## Dual specificity mitogen-activated protein kinase kinase 2 (MAP2K2), Gallus gallus [Q90891]

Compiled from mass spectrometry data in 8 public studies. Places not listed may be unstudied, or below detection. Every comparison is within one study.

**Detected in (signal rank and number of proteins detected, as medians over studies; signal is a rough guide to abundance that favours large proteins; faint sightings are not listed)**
* DT40 cells — rank 860 of 5100 (2 studies, 820 to 910)
* DF-1 cells — rank 1100 of 2800 (1 study)
* midbrain — rank 1800 of 5800 (1 study)
* DF-1 cells (Gallus gallus with Infectious bursal disease virus) — rank 1300 of 2900 (1 study)
* brain — rank 2300 of 6300 (1 study)
* chondrogenic micromass culture — rank 3000 of 5900 (1 study)
* bursa of Fabricius (Gallus gallus with Reticuloendotheliosis virus) — rank 2900 of 5600 (1 study)

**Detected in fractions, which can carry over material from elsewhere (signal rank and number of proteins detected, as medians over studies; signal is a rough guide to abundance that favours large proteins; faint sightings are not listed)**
* DT40 cells, chromatin — rank 1600 of 5700 (1 study)

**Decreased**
* chondrogenic micromass cultures from chicken embryonic limb bud chondroprogenitor cells; day 15 vs day 1 of chondrogenic culture: 3.5-fold (n=3)
* chondrogenic micromass cultures from chicken embryonic limb bud chondroprogenitor cells; day 6 vs day 1 of chondrogenic culture: 2.4-fold (n=3)

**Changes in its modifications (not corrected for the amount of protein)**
* S293 phosphorylation (F1NYZ2): chicken embryos (blastoderm); 4 h incubation at 37.8 °C vs diapause: 1.9-fold higher (n=3)